== Pseudomonas aeruginosa Ribose transport protein RbsA (rbsA) ==

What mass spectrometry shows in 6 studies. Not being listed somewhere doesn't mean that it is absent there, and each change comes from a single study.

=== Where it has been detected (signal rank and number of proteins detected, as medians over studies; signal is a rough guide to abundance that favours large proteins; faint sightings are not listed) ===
cultured cells (Pseudomonas aeruginosa with Pseudomonas phage phiKZ) [no. 690 of 3300 (1 study)]
cultured cells [no. 1600 of 3800 (6 studies, 660 to 2300)]

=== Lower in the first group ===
Pseudomonas aeruginosa cultured in LB medium to early stationary phase; oxaborole-resistant mutant 5 vs wild type: 2.1× (n=4)
Pseudomonas aeruginosa cultured in LB medium to early stationary phase; oxaborole-resistant mutant 7 vs wild type: 2× (n=4)
Pseudomonas aeruginosa cultured in LB medium to early stationary phase; oxaborole-resistant mutant 10 vs wild type: 2.2× (n=4)
Pseudomonas aeruginosa cultured in LB medium to early stationary phase; oxaborole-resistant mutant 11 vs wild type: 3.4× (n=4)
Pseudomonas aeruginosa UCBPP-PA14 cells in MOPS minimal medium; nutrient-replete growth vs 48 h nitrogen starvation: 1.7× (n=4)